Title: PE O-40:9

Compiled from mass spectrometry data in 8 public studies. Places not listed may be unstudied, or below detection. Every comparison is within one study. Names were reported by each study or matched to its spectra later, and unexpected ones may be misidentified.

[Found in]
  liver (Mus musculus) — 3 studies
  skeletal muscle (Mus musculus) — 2 studies
  cerebral cortex (Mus musculus) — 2 studies
  blood plasma (Homo sapiens) — 1 study
  ear skin (Mus musculus) — 1 study
  epididymal adipose tissue (Mus musculus) — 1 study
  cerebellum (Mus musculus) — 1 study
  hippocampus (Mus musculus) — 1 study
  hypothalamus (Mus musculus) — 1 study
  medulla (Mus musculus) — 1 study
  midbrain (Mus musculus) — 1 study
  olfactory bulb (Mus musculus) — 1 study
  pons (Mus musculus) — 1 study
  thalamus (Mus musculus) — 1 study
  basal ganglia (Mus musculus) — 1 study
  heart (Mus musculus) — 1 study
  liver tumor (Mus musculus) — 1 study
  brain (Mus musculus) — 1 study